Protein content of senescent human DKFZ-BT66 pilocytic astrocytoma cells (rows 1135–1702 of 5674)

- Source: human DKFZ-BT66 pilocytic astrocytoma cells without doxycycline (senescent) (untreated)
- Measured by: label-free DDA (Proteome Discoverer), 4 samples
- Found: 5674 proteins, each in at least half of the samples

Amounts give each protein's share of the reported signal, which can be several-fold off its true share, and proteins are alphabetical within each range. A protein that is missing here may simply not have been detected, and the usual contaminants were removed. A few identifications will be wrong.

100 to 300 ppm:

- ABCF1
- ACAA1
- ACADM
- ACOT2
- ACOX1
- ACTL6A
- ADAM9
- AGO2
- ALCAM
- ANP32E
- AP3B1
- ARF6
- ASS1
- ATP2B4
- ATP5MF
- ATP5PF
- ATP6V1E1
- BCL2L13
- BRAT1
- BZW1
- CAD
- CAPNS1
- CARS1
- CAVIN3
- CCDC86
- CDC42BPB
- CDCP1
- CFL2
- CHCHD3
- CIRBP
- CLTA
- CLU
- CORO1B
- CPD
- CTSZ
- DAB2
- DAD1
- DAZAP1
- DBI
- DDX19A
- DNAJC10
- DOCK7
- DPM1
- DPP4
- DPP7
- EIF3F
- ELOC
- ERLIN1
- ESD
- FAM3C
- FARSA
- FEN1
- GFPT1
- GIGYF1
- GLOD4
- GSPT1
- GUSB
- HADH
- HDAC1
- HEXA
- IDH3B
- IRF2BPL
- ITGA3
- ITGA5
- KGD4
- LAMA4
- LAMA5
- LAMB2
- LIG1
- LRBA
- LSM8
- MAGOH
- MAP1A
- MAPK1
- MARCKSL1
- MCCC2
- MGST1
- MIA3
- MMUT
- MPHOSPH6
- MRC2
- MSH6
- MYH11
- NAPA
- NCBP1
- NDUFA10
- NDUFA13
- NDUFV2
- NIPSNAP2
- NOP56
- NOP58
- NRP1
- NUCB2
- NUCKS1
- NUP153
- P3H3
- PABPN1
- PAFAH1B1
- PAICS
- PCK2
- PCSK1
- PDP1
- PDS5B
- PEA15
- PLEK2
- PMPCB
- PNISR
- POFUT2
- PON2
- POR
- POSTN
- PPIL3
- PPP1CB
- PRAF2
- PRKRA
- PRPF6
- PRRC2A
- PSAT1
- PSMB4
- PSMB7
- PSMD13
- PSMD14
- PSPC1
- PTGR1
- PTMS
- PTPN1
- PXDN
- PYCR2
- QSOX1
- RAB32
- RABL3
- RAD50
- RAE1
- RBM3
- RBM4
- RCC2
- REEP5
- RNPEP
- RTN3
- RTRAF
- SACM1L
- SAE1
- SCCPDH
- SCRN1
- SDHB
- SEC24A
- SEC24D
- SERPINB6
- SH3BGRL3
- SLC22A4
- SLC25A1
- SLC27A4
- SLIRP
- SMARCC1
- SNRPD1
- SNX2
- SNX9
- SRP68
- SRP9
- SS18
- STC1
- STOM
- SUCLA2
- SUN2
- TCEA1
- TMOD3
- TMX3
- TOM1
- TOR4A
- TP53I3
- TRAM1
- TUBB4A
- TWF2
- TXNDC12
- UBR4
- UPF2
- USP14
- USP36
- XRN2

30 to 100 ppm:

- ABHD10
- ACAD9
- ACBD3
- ADAMTSL1
- ADGRE5
- ADPGK
- AFDN
- AGPS
- AIMP2
- AIP
- AKAP9
- AKR7A2
- AMOTL2
- AP1G1
- AP1M1
- AP2A2
- AP2M1
- AP3M1
- APC
- APOO
- ARHGEF2
- ARL3
- ARPC3
- ARPC5
- ARSA
- ASAP1
- ATP13A1
- ATP5MK
- ATP6V0D1
- ATXN2L
- BACC1
- BAG2
- BAIAP2
- BIN1
- BORCS5
- BTF3
- CACNA2D1
- CACYBP
- CCDC97
- CD47
- CD81
- CD82
- CD9
- CDC5L
- CDK1
- CDKN1B
- CDKN2A
- CEP170
- CEP41
- CHCHD6
- CLINT1
- CLIP1
- CLPP
- CLPTM1
- CMPK1
- CNBP
- CNP
- COL18A1
- COL6A3
- COPS5
- COPZ1
- COX7C
- CPOX
- CPSF7
- CPT1A
- CSNK1A1
- CSNK2B
- CTBP1
- CTNNB1
- CTPS1
- CUL4B
- CUL5
- CXCL8
- CYB5R1
- CYFIP1
- DAP3
- DBT
- DDB2
- DDX23
- DHX30
- DIDO1
- DNMBP
- DNPEP
- DOCK10
- DYNC1LI1
- ECE1
- ECI1
- ECPAS
- EEF1E1
- EIF1
- EIF3J
- EIF3K
- EIF4A2
- EIF4B
- EIF4E
- EIF4H
- EIF5
- EMC7
- EMC8
- ENAH
- ENSEMBL:ENSBTAP00000018229 (Bos taurus) 54 kDa protein
- EPHA2
- EPN2
- ERGIC3
- ERLEC1
- ETF1
- FAP
- FAT1
- FAU
- FGF2
- FHOD1
- FKBP5
- FLII
- FNDC3A
- FNDC3B
- FXR2
- G3BP2
- GAK
- GALK1
- GAPVD1
- GET3
- GLRX
- GLS
- GMFB
- GNAI3
- GNAS
- GNG12
- GNL1
- GOLGA2
- GOLGA3
- GON7
- GORASP2
- GPS1
- GPX8
- GRB2
- GSTK1
- H1-0
- H2AC21
- H6PD
- HACD3
- HERC4
- HIBCH
- HINT2
- HIP1
- HK2
- HLA-H
- HMGCL
- HNRNPLL
- HSD17B12
- HSPA13
- HSPA2
- IDH1
- IGF2BP1
- IGFBP5
- ILVBL
- INF2
- ISOC2
- ITGA7
- KCTD12
- KPNA4
- KRT18
- LAMP1
- LARP4B
- LPCAT1
- LRRC47
- LRRFIP1
- M6PR
- MAGED2
- MAN2B1
- MAP2K1
- MAP4K4
- MAT2B
- MAVS
- MCTS1
- MDC1
- METAP1
- MGST3
- MMP3
- MOV10
- MPDU1
- MPRIP
- MRE11
- MRPL11
- MRPL12
- MRPL21
- MRPL37
- MRPL38
- MRPL53
- MRPS22
- MSH2
- MTA1
- MTAP
- MTCH1
- MTCL2
- MTHFD1L
- MTPN
- MTREX
- MYG1
- NAXE
- NBAS
- NCKAP1
- NCSTN
- NDRG1
- NDUFA12
- NDUFA5
- NDUFA6
- NDUFA8
- NDUFAF2
- NDUFS5
- NDUFS6
- NDUFS8
- NFS1
- NMT1
- NOP16
- NOP2
- NPLOC4
- NRP2
- NSDHL
- NT5DC2
- NUDT5
- NUP107
- NUP133
- NUP160
- NUP214
- NUP43
- NUP54
- NUP62
- NUTF2
- OCIAD2
- OLA1
- OS9
- OSBPL8
- OTUB1
- PABPC4
- PAFAH1B2
- PAPSS2
- PDS5A
- PDXDC1
- PDXK
- PFAS
- PFDN2
- PFDN6
- PFKM
- PFN2
- PGLS
- PGM3
- PHPT1
- PI4K2A
- PIGS
- PITPNM2
- PLAA
- PMPCA
- PNN
- PNPT1
- POLR2B
- PPFIBP1
- PPP1R12A
- PPP1R18
- PPT1
- PRMT5
- PRP4K
- PRPF4
- PRPF40A
- PSMB3
- PSMB5
- PSMB8
- PSMB9
- PSMD4
- PSMD8
- PSMD9
- PTGES2
- PTGFRN
- PTRHD1
- PURA
- PURB
- PWP2
- QDPR
- RAB10
- RAB21
- RAB23
- RAB3GAP2
- RAB5A
- RAB5C
- RALB
- RAVER1
- RBM12
- RBM25
- RBM8A
- RCN2
- RCN3
- RDH11
- RDX
- RIPK1
- RNPS1
- RO60
- RPA2
- RPA3
- RPL14
- RPL19
- RPL29
- RPL31
- RPL35
- RPL37A
- RRAS2
- RSU1
- SART1
- SART3
- SBDS
- SCFD1
- SDCBP
- SEC11A
- SEC23IP
- SEL1L
- SERPINE2
- SH3BGRL
- SH3GL1
- SH3PXD2B
- SKIC8
- SKP1
- SLC12A4
- SLC30A7
- SLC39A14
- SLC39A7
- SLK
- SMAD1
- SMC4
- SMCHD1
- SMS
- SNRPE
- SNRPF
- SNX3
- SNX6
- SPATS2
- SPCS3
- SQSTM1
- SRM
- SRP54
- SRSF10
- SRSF6
- STAG2
- STAT3
- STAU1
- STK39
- STX8
- SULF2
- SUPT5H
- SUPT6H
- SYNE2
- TAGLN
- TAP1
- TAP2
- TBL2
- TCERG1
- TFG
- TGOLN2
- THYN1
- TIAL1
- TIMM13
- TIMM44
- TM9SF2
- TM9SF4
- TMED5
- TMEM165
- TMEM205
- TMEM214
- TOMM22
- TOP1
- TOR1A
- TP53
- TRA2B
- TRIP6
- TSFM
- TSPO
- TST
- TXLNA
- TXNDC17
- TXNL1
- TXNRD2
- UBE2M
- UBQLN1
- USP10
- VAMP7
- VPS29
- WNT5A
- XPOT
- XRCC4
- YIF1A
- ZNF207
- ZRANB2